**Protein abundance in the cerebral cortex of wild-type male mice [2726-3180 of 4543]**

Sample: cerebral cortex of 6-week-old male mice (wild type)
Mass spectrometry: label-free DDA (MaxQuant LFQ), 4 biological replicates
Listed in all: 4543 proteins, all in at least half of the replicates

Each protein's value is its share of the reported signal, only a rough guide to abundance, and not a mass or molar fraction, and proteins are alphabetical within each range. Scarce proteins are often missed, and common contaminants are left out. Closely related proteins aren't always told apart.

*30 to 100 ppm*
Anxa3; Arhgap5; Astn2; Bcl2l1; Bltp3b; Cntn4; Elmo1; Fgb; Fhl2; Gmds; Grm1; Gstm7; Homer2; Itgav; L2hgdh; Mogs; Nras; Ppif; Rab33b; Rgs10; Slc39a12; Snrpb2; Srrm1; Tmem126a; Tpr.
Trappc10; Ubxn2b; Wdr45.

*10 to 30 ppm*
Aacs; Aamdc; Aarsd1; Abcb1a/Abcb1b; Abcf1; Abcf2; Abhd14b; Abracl; Abraxas2; Acox1; Acp6; Acsf3; Acy1; Adck1; Adcy1.
Adcy2; Ado; Ago2; Agpat4; Agpat5; Aifm3; Aig1; Akap10; Akap12; Akt2; Amer2; Ank1; Ap3s2; Aprt; Arfgap2.
Arhgap39; Arpp21; Asph; Asphd2; Ate1; Atg4b; Atg5; Atl2; Atpaf1; Babam2; Bax; Bcap29; Bcat2; Bckdha; Bckdk.
Bcl2l2; Bcr; Begain; Birc6; Bmpr2; Bola1; Brcc3; C3; Cacna1b; Cacnb1; Calcoco1; Camsap2; Camsap3; Castor2; Cav1.
Cbarp; Cbr4; Cbx1; Cc2d1a; Ccdc124; Ccdc127; Cdc26; Cdc37l1; Cdc42bpa; Cdc42ep4; Cdc5l; Cdh10; Cdk14; Cep170; Cers1.
Cfap36; Cherp; Chkb; Chmp2b; Cic; Clcn6; Cldnd1; Clec2l; Clns1a; Clpb; Cmip; Coa7; Commd8; Cops7b; Copz1.
Coq7; Cox15; Cpm; Cpped1; Cpt1a; Cpt2; Crat; Crbn; Cul4b; Czib; Dab2ip; Dagla; Dcaf7; Dcakd; Dcun1d1.
Dcun1d2; Ddrgk1; Ddx42; Dek; Dennd10; Dgkg; Dgki; Dhcr7; Dhrs4; Dhrs7; Dip2a; Dis3l2; Dkk3; Dnajb1; Dnajb2.
Dnajb5; Dpy30; Dtymk; Ech1; Edc4; Ehbp1; Ehd4; Eif1ax; Eif6; Elp1; Elp2; Emb; Emc2; Emc3; Eny2.
Eps15; Ero1a; Exoc6b; F3; F8a1; Fam171b; Fbll1; Fbxo22; Fdx2; Fhip1b; Fibp; Fmnl1; Fsd1l; Gabra3; Gabrb1.
Gamt; Gbe1; Gfm1; Gfra2; Gid8; Gigyf1; Gigyf2; Glrx2; Gmppa; GOLGA7B; Gpcpd1; Gpr37; Gpsm1; Gramd1b; Hcfc1.
Hdac11; Hdac6; Hecw2; Hexa; Hip1; Hsdl2; Hypk; Iglon5; Impdh2; Inf2; Ipcef1; Iqgap1; Isca2; Isoc1; Itsn2.
Jakmip3; Jam3; Katnal1; Kcnc3; Kcnj6; Kcnq2; Kif3a; Kifap3; Kng1; Lamb2; Lamc1; Lamtor2; Larp1; Lgi3; Lhpp.
Lmtk3; Lnpep; Lpcat4; Lrrc40; Lrrc4c; Lrrtm1; Lsm14b; Lsm6; Luc7l2; Lyplal1; Lzic; Map7; Mapk8; Mapk9; Marchf5.
Mast3; Mavs; Mblac2; Mfsd6; Mical3; Mon2; Mpdu1; Mri1; Mrpl46; Mrps2; Mrps22; Mrps23; Mrps27; Mrps31; Mrps34.
Mrps35; Mtap; Mtmr2; Mvb12b; Mybbp1a; Myg1; Myh11; Myo1b; Myo1d; Naa25; Naa50; Naga; Nanp; Nap1l5; Ncbp1.
Ncoa5; Ndel1; Ndufaf3; Ndufaf4; Ndufaf5; Neo1; Nherf2; Nipa1; Nos1; Nrbp1; Nrdc; Nsdhl; Nsg2; Nt5c2; Nudt9.
Oplah; Osbpl6; Ostf1; Oxsm; Padi2; Pafah1b3; Pakap; Palmd; Parp3; Pde12; Pde4d; Pdpr; Pdzd11; Pgam2; Pgm3.
Pick1; Pik3c3; Pip5k1a; Pitpnm3; Plbd2; Plcd1; Plcl1; Plppr3; Plxnb1; Pmpcb; Porcn; Ppp4r4; Ppp6r3; Prex1; Prkag1.
Prkag2; Prrc2c; Prune2; Psap; Ptdss1; Ptp4a1; Ptp4a2; Ptpn5; Ptpn9; Ptprg; Pum1; Pym1; Q8C3W1 (Uncharacterized protein C1orf198 homolog); R3hdm2; Rab11fip5.
Rab31; Rab33a; Ralgapa1; Rbfox3; Rbm39; Rcan1; Rcc2; Rdh11; Reps2; Ric8a; Rpl22l1; Rps6kb1/Rps6kb2; Rras; Rrbp1; RtcA.
Rundc3a; Sbds; Scg5; Sco1; Scrg1; Sdf2; Sdf2l1; Sdsl; Sel1l; Sephs1; Sestd1; Sez6l; Sf3a1; Sf3a2; Sf3b4.
Sf3b5; Sf3b6; Sh2b1; Sh3kbp1; Shfl; Sigmar1; Slc14a1; Slc1a1; Slc20a2; Slc22a23; Slc24a4; Slc25a10; Slc30a9; Slc39a6; Slc44a2.
Slc7a1; Slc7a10; Slitrk1; Smap; Smu1; Snf8; Snrk; Snrpa1; Snrpf; Snw1; Spart; Spon1; Spryd4; Srp14; Srrm2.
Stim1; Stk4/Stk3; Sugp2; Sv2c; Synrg; Syt11; Syt17; Tacc1; Taco1; Taok1; Tars3; Tbc1d17; Tbcd; Tbr1; Tbrg4.
Tdrkh; Tenm2; Tenm4; Timm23; Tm9sf3; Tmed4; Tmem43; Tmem87a; Tmx1; Tnpo1; Top1; Top2b; Tpm4; Tra2a; Trappc1.
Trappc11; Trappc12; Trappc13; Trim46; Trmt112; Trpv2; Tsc2; Ttc3; Ttc9; Ttc9b; Tubg1; Ube2e1/Ube2e2/Ube2e3; Ube2h; Ube4b; Ubqln4.
Usp46; Vamp7; Vipas39; Vkorc1l1; Vps11; Vps16; Vps25; Vps36; Vwa5a; Vwa8; Washc2; Wdfy3; Wdr26; Wdr44; Wipf2.
Yars2; Ythdf3; Zc3h15; Zfyve1; Znf326; Zwint; Zyx.